**Plasmodium falciparum PF3D7_1028500 (Partial CSTF domain-containing protein, putative) [Q8IJB9]**

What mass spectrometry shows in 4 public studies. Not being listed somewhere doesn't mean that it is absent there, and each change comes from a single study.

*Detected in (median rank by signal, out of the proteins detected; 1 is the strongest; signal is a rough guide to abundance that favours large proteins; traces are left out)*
- gametocytes [#2000 of 4300 (1 study)]
- cultured cells [#2400 of 3900 (2 studies, 2300 to 2400)]
- asexual blood stage (Plasmodium falciparum with Homo sapiens) [#3700 of 5900 (1 study)]

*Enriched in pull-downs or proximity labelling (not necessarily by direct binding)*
- SPM3-BirA*-GFP pull-down vs parental control pull-down [streptavidin pull-downs from Plasmodium falciparum 3D7-iGP stage III gametocytes grown in human erythrocytes]: 2.8-fold (n=3)